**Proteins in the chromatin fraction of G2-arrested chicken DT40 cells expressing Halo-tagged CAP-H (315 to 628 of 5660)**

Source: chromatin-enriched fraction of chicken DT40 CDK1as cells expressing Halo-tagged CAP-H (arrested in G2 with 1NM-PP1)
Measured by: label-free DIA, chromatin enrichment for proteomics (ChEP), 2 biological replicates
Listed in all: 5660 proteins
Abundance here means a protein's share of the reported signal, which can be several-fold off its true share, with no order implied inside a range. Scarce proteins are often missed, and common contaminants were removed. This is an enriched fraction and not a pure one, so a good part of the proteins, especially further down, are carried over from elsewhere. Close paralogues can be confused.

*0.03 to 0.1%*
AACS (Acetoacetyl-CoA synthetase); ACLY (ATP-citrate synthase); ACTL6A (Actin like 6A); AHSA1 (Activator of HSP90 ATPase activity 1); ANLN (Anillin actin binding protein); ANP32B (Acidic leucine-rich nuclear phosphoprotein 32 family member B); ANP32E (Acidic leucine-rich nuclear phosphoprotein 32 family member E); ATG3 (Ubiquitin-like-conjugating enzyme ATG3); ATRX (DNA helicase); AURKB (Aurora kinase); BAZ1B (Bromodomain adjacent to zinc finger domain 1B); BLNK (B-cell linker protein); BRD2 (Bromodomain-containing protein 2); BRD4 (Bromodomain-containing protein 4); BTK (Tyrosine-protein kinase); CAD (CAD protein); CCDC12 (Coiled-coil domain containing 12); CDC20 (Cell division cycle 20); CDC37 (Hsp90 co-chaperone Cdc37); CDC73 (Parafibromin); cdk6 (Cyclin dependent kinase 6); CEBPZ (CCAAT/enhancer binding protein zeta); CHD9 (DNA helicase).
CHERP (Calcium homeostasis endoplasmic reticulum protein); CHRAC1 (Transcription factor CBF/NF-Y/archaeal histone domain-containing protein); CLTC (Clathrin heavy chain); CNBP (CCHC-type zinc finger nucleic acid binding protein); CSK (Tyrosine-protein kinase); CSNK2A1 (Casein kinase II subunit alpha); CTNNBL1 (Catenin beta like 1); DDX18 (ATP-dependent RNA helicase); DEPDC1 (DEP domain containing 1); DHX38 (RNA helicase); DNAJC9 (DnaJ heat shock protein family (Hsp40) member C9); DNMT1 (DNA (cytosine-5)-methyltransferase); DUS3L (tRNA-dihydrouridine(47) synthase); DUT (Deoxyuridine 5'-triphosphate nucleotidohydrolase); EBNA1BP2 (EBNA1 binding protein 2); ECT2 (Epithelial cell transforming 2); EHMT1 (Euchromatic histone lysine methyltransferase 1); EIF2S1 (Eukaryotic translation initiation factor 2 subunit 1); EIF2S3 (protein-synthesizing GTPase); ELAVL1 (ELAV-like protein); ERH (Enhancer of rudimentary homolog); FKBP4 (peptidylprolyl isomerase); FLI1 (Fli-1 proto-onco, ETS transcription factor).
FTSJ3 (pre-rRNA 2'-O-ribose RNA methyltransferase FTSJ3); FUBP3 (Far upstream element binding protein 3); GDI1 (Rab GDP dissociation inhibitor); GTF2H1 (Ral transcription factor IIH subunit 1); HDGF (Heparin binding growth factor); HELLS (Helicase, lymphoid specific); HMGCS1 (Hydroxymethylglutaryl-CoA synthase); HMOX2 (heme oxygenase (biliverdin-producing)); HSPA4L (Heat shock protein family A (Hsp70) member 4 like); HSPA9 (Stress-70 protein, mitochondrial); IDI2 (isopentenyl-diphosphate Delta-isomerase); IKZF1 (IKAROS family zinc finger 1); IKZF3 (IKAROS family zinc finger 3); IMP3 (IMP U3 small nucleolar ribonucleoprotein 3); IMP4 (IMP4 homolog, U3 small nucleolar ribonucleoprotein); INCENP (Inner centromere protein); INTS2 (Integrator complex subunit 2); INTS5 (Integrator complex subunit 5); LIG1 (DNA ligase 1); LOC107049046 (Large ribosomal subunit protein uL22); LOC107049485 (G protein nucleolar 3 like); LOC107056305 (DNA-directed RNA polymerase); LOC121108097 (RNA helicase).
LOC423693 (RNA helicase); LUC7L3 (LUC7 like 3 pre-mRNA splicing factor); LYAR (Ly1 antibody reactive); LYPLA2 (palmitoyl-protein hydrolase); MAGOH (Protein mago nashi homolog); MAT2L2 (S-adenosylmethionine synthase); MBNL1 (Muscleblind like splicing regulator 1); MCMBP (Mini-chromosome maintenance complex-binding protein); MFAP1 (Microfibrillar associated protein 1); MRTO4 (Ribosome assembly factor mrt4); MTA1 (Metastasis associated 1); NASP (Nuclear autoantigenic sperm protein); NCBP1 (Nuclear cap-binding protein subunit 1); NCOR2 (Nuclear receptor corepressor 2); NIFK (Nucleolar protein interacting with the FHA domain of MKI67); NKRF (NFKB repressing factor); NOC2L (Nucleolar complex protein 2 homolog); NOL6 (Nucleolar protein 6); NUDT16L1 (Tudor-interacting repair regulator protein); NUP107 (Nuclear pore complex protein); NUP133 (Nucleoporin 133); NUP205 (Nucleoporin 205); NUP214 (Nucleoporin 214).
NUP88 (Nucleoporin 88); NUP98 (Nuclear pore complex protein Nup98-Nup96); OLA1 (Obg-like ATPase 1); OTUB1 (ubiquitinyl hydrolase 1); P09987 (Histone H1); PA2G4 (Proliferation-associated 2G4); PBX1A (PBX homeobox 1); PDCD11 (Programmed cell death 11); PDS5B (PDS5 cohesin associated factor B); PES1 (Pescadillo homolog); PGAM1 (Phosphoglycerate mutase 1); PGK2 (Phosphoglycerate kinase); PHF5A (PHD finger protein 5A); PLRG1 (Pleiotropic regulator 1); POLA1 (DNA polymerase); POLD2 (DNA polymerase delta subunit 2); PRIM1 (DNA primase); PRKDC (DNA-dependent protein kinase catalytic subunit); PRPF38A (Pre-mRNA-splicing factor 38A); PRPF4B (Serine/threonine-protein kinase PRP4 homolog); PSMA7 (Proteasome subunit alpha type); PSME3 (Proteasome activator complex subunit 3); PUS1 (Pseudouridine synthase 1).
PUS7 (Pseudouridine synthase 7); RAD54B (RAD54 homolog B (S. cerevisiae)); RBM12 (RNA binding motif protein 12); RBM25 (RNA binding motif protein 25); RBM26 (RNA binding motif protein 26); RBM6 (RNA binding motif protein 6); RBM8A (RNA binding motif protein 8A); RFC3 (Replication factor C subunit 3); RFC4 (Replication factor C subunit 4); RNF20 (E3 ubiquitin protein ligase); RPA1 (Replication protein A 70 kDa DNA-binding subunit); RPL10A (Ribosomal protein); RPL11 (Large ribosomal subunit protein uL5); RPL13 (Large ribosomal subunit protein eL13); RPL14 (Large ribosomal subunit protein eL14); RPL27A (Large ribosomal subunit protein uL15); RPL3 (Large ribosomal subunit protein uL3); RPL30 (Large ribosomal subunit protein eL30); RPL5 (Large ribosomal subunit protein uL18); RPL7A (Large ribosomal subunit protein eL8); RPS13 (Small ribosomal subunit protein uS15); RPS23 (Small ribosomal subunit protein uS12); RPS8 (40S ribosomal protein S8).
RRP1B (Ribosomal RNA processing 1B); RSL1D1 (Ribosomal L1 domain containing 1); RTCB (RNA-splicing ligase RtcB homolog); SAFB2 (SAFB1 factor); SF3B6 (Splicing factor 3b subunit 6); SMU1 (WD40 repeat-containing protein SMU1); SNRNP40 (Small nuclear ribonucleoprotein U5 subunit 40); SNRPE (Small nuclear ribonucleoprotein E); SON (SON DNA and RNA binding protein); SRSF7L (Serine and arginine rich splicing factor 7 like); SUPT5H (Transcription elongation factor SPT5); SUPT6H (Transcription elongation factor spt6); SURF2 (Surfeit 2); SUV39H2 (Histone-lysine N-methyltransferase SUV39H2); SYNCRIP (Synaptotagmin binding cytoplasmic RNA interacting protein); TAF15 (TATA-box binding protein associated factor 15); TCEA1 (Transcription elongation factor); THOC2 (THO complex subunit 2); TIMELESS (Timeless circadian regulator); TNPO1 (Transportin 1); TRIM33 (Tripartite motif containing 33); U2SURP (U2 snRNP associated SURP domain containing); UBE2D3 (Ubiquitin conjugating enzyme E2 D3).
UBE2I (SUMO-conjugating enzyme UBC9); UBE2U (Ubiquitin-conjugating enzyme E2 C); UBR5 (Ubiquitin protein ligase E3 component n-recognin 5); UHRF1 (E3 ubiquitin-protein ligase UHRF); USP39 (ubiquitinyl hydrolase 1); UTP25 (U3 small nucleolar RNA-associated protein 25 homolog); UTP4 (UTP4 small subunit processome component); WBP11 (WW domain-binding protein 11); WDR3 (WD repeat domain 3); WDR36 (WD repeat domain 36); WDR43 (WD repeat domain 43); WDR5B (WD repeat domain 5B); XPO5 (Exportin 5); YWHAQ (14-3-3 protein theta); ZC3H14 (Zinc finger CCCH domain-containing protein 14); ZC3H18 (Zinc finger CCCH-type containing 18).

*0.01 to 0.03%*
A0A8V0X0T8 (Eukaryotic translation elongation factor 1 gamma); A0A8V0XUB8 (RNA-directed DNA polymerase); A0A8V0ZNS2 (Nuclear pore complex protein Nup93); A0A8V1AAU9 (Glycine--tRNA ligase); ACP1 (Low molecular weight phosphotyrosine protein phosphatase); ANXA6 (Annexin); ARGLU1 (Arginine and glutamate-rich protein 1); BRCA1 (RING-type E3 ubiquitin transferase); BRWD1 (Bromodomain and WD repeat domain containing 1); BYSL (Bystin like); CALM (Calmodulin); CAPG (Capping actin protein, gelsolin like); CDC40 (Cell division cycle 40); CDK13 (Cyclin dependent kinase 13); CELF2 (CUGBP Elav-like family member 2); CENPJ (Centromere protein J); CFDP1 (Craniofacial development protein 1); COIL (Coilin); COPA (Coatomer subunit alpha); CORO1C (Coronin).
CPSF3 (Cleavage and polyadenylation specific factor 3); CRNKL1 (Crooked neck pre-mRNA splicing factor 1); DCPS (m7GpppX diphosphatase); DDX1 (ATP-dependent RNA helicase); DNAJB1 (DnaJ heat shock protein family (Hsp40) member B1); EED (Polycomb protein EED); EIF2B (Eukaryotic translation initiation factor 2 subunit 2); ELAC2 (Zinc phosphodiesterase ELAC protein 2); ESF1 (ESF1 nucleolar pre-rRNA processing protein homolog); EXOSC10 (Exosome component 10); EXOSC6 (Exosome component 6); FADD (Fas associated via death domain); FAM208B (Transcription activation suppressor family member 2); FASN (Fatty acid synthase); FIP1L1 (Pre-mRNA 3'-end-processing factor FIP1); GLYR1 (Cytokine-like nuclear factor N-PAC); GTF2B (Transcription initiation factor IIB); HSP90AB1 (Heat shock protein 90 alpha family class B member 1); HSPH1 (Heat shock protein 105 kDa); INO80 (Chromatin-remodeling ATPase INO80).
KDM2A (Lysine demethylase 2A); KIF2C (Kinesin-like protein); KMT2A (Histone-lysine N-methyltransferase); KTN1 (Kinectin); LEMD2 (LEM domain nuclear envelope protein 2); LEO1 (RNA polymerase-associated protein LEO1); LIG3 (DNA ligase); LIMD2 (LIM domain containing 2); LOC107050724 (Vav guanine nucleotide exchange factor 1); LOC107050992 (Ribonucleoprotein, PTB binding 1); LOC107051217 (glyceraldehyde-3-phosphate dehydrogenase (phosphorylating)); LOC121108727 (THO complex 6); LOC430766 (Transitional endoplasmic reticulum ATPase); MED12 (Mediator complex subunit 12); MOCS3 (Adenylyltransferase and sulfurtransferase MOCS3); MORC1 (MORC family CW-type zinc finger 2); MSN (Moesin); MTHFD1 (C-1-tetrahydrofolate synthase, cytoplasmic); MYH9 (Myosin-9); NLE1 (Notchless protein homolog 1).
NOP14 (NOP14 nucleolar protein); NSA2 (Ribosome biogenesis protein NSA2 homolog); NSUN2 (tRNA (cytosine(34)-C(5))-methyltransferase); NUMA1 (Nuclear mitotic apparatus protein 1); NUP155 (Nucleoporin 155); NUP50 (Nucleoporin 50); OGT (UDP-N-acetylglucosamine--peptide N-acetylglucosaminyltransferase 110 kDa subunit); PABPC1 (Polyadenylate-binding protein); PAK1IP1 (PAK1 interacting protein 1); PDCD4 (Programmed cell death protein 4); PIN1 (Peptidyl-prolyl cis-trans isomerase); POLD3 (DNA polymerase delta subunit 3); POLR1B (DNA-directed RNA polymerase subunit beta); POLR2B (DNA-directed RNA polymerase subunit beta); PPIL1 (Peptidyl-prolyl cis-trans isomerase); PPM1G (Protein phosphatase 1G); PPP1CB (Serine/threonine-protein phosphatase PP1-beta catalytic subunit); PREX1 (Phosphatidylinositol-3,4,5-trisphosphate dependent Rac exchange factor 1); PRIM2 (DNA primase large subunit); PRMT1 (Protein arginine methyltransferase 8).
PRPF3 (U4/U6 small nuclear ribonucleoprotein Prp3); PSMD2 (26S proteasome non-ATPase regulatory subunit 2); PUM3 (Pumilio RNA binding family member 3); RANGAP1 (Ran GTPase activating protein 1); RBBP6 (RB binding protein 6, ubiquitin ligase); RBM27 (RNA binding motif protein 27); RBM33 (RNA binding motif protein 33); RCL1 (RNA terminal phosphate cyclase like 1); RFC1 (Replication factor C subunit 1); RFC2 (Replication factor C subunit 2); RFC5 (Replication factor C subunit 5); RIF1 (Telomere-associated protein RIF1); RPF2 (Ribosome production factor 2 homolog); RPL18A (60S ribosomal protein L18a); RPL23 (Large ribosomal subunit protein uL14); RPL34 (Large ribosomal subunit protein eL34); RPL6 (60S ribosomal protein L6); RPL7 (Large ribosomal subunit protein uL30); RPRD2 (Regulation of nuclear pre-mRNA domain containing 2); RPS2 (Small ribosomal subunit protein uS5).
RPS4 (Small ribosomal subunit protein eS4); RPS6 (Small ribosomal subunit protein eS6); RRP7A (Ribosomal RNA processing 7 homolog A); SAE1 (SUMO1 activating enzyme subunit 1); SAMHD1 (Deoxynucleoside triphosphate triphosphohydrolase SAMHD1); SARNP (SAP domain containing ribonucleoprotein); SART3 (Spliceosome associated factor 3, U4/U6 recycling protein); SDAD1 (Protein SDA1); SEC31A (Protein transport protein Sec31A); SERPINF1 (Serpin family F member 1); SET (SET nuclear proto-onco); SGO1 (Shugoshin 1); SIN3A (SIN3 transcription regulator family member A); SMARCA1 (SWI/SNF related, matrix associated, actin dependent regulator of chromatin, subfamily a, member 1); SMARCA4 (SWI/SNF related, matrix associated, actin dependent regulator of chromatin, subfamily a, member 4); SMARCB1 (SWI/SNF-related matrix-associated actin-dependent regulator of chromatin subfamily B member 1); SMCHD1 (Structural maintenance of chromosomes flexible hinge domain containing 1); SRSF11 (Serine and arginine rich splicing factor 11); TCF12 (Transcription factor 12); THOC5 (THO complex subunit 5 homolog).
TIAL1 (RRM domain-containing protein); TM9SF4 (Transmembrane 9 superfamily member); TRIM28 (Tripartite motif containing 28); TUFM (Elongation factor Tu, mitochondrial); UBTF (Upstream binding transcription factor); UPF1 (UPF1 RNA helicase and ATPase); UTP14A (U3 small nucleolar RNA-associated protein 14 homolog A); UTP6 (UTP6, small subunit processome component); WDHD1 (WD repeat and HMG-box DNA binding protein 1); WDR82 (WD repeat-containing protein 82); WIZ (C2H2-type domain-containing protein); WTAP (Pre-mRNA-splicing regulator WTAP); XRN2 (5'-3' exoribonuclease 2); ZC3H13 (Zinc finger CCCH-type containing 13); ZMYND8 (Zinc finger MYND-type containing 8); ZNF512 (Zinc finger protein 512); ZNF687 (Zinc finger protein 687).